Gallus gallus BDH2, Uncharacterized protein

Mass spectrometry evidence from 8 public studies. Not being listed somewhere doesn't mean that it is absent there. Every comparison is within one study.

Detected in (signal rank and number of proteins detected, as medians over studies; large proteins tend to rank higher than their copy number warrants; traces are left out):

• liver | rank 370 of 3300 (2 studies, 210 to 520)
• skeletal muscle | rank 460 of 1000 (1 study)
• embryonic fibroblasts | rank 1100 of 2300 (1 study)
• brain | rank 2800 of 6300 (1 study)
• chondrogenic micromass culture | rank 2800 of 5900 (1 study)
• bursa of Fabricius (Gallus gallus with Reticuloendotheliosis virus) | rank 2900 of 5600 (1 study)
• DT40 cells | rank 3600 of 6100 (1 study)

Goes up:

• chondrogenic micromass cultures from chicken embryonic limb bud chondroprogenitor cells; day 15 vs day 1 of chondrogenic culture: 6.3-fold (n=3)
• chondrogenic micromass cultures from chicken embryonic limb bud chondroprogenitor cells; day 6 vs day 1 of chondrogenic culture: 4.9-fold (n=3)

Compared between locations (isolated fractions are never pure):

• Gallus gallus embryo cells; migrasomes (collagen) vs cell body: 1.8-fold lower (n=3)
• Gallus gallus embryo cells; migrasomes (trypsin) vs cell body: 1.9-fold lower (n=2)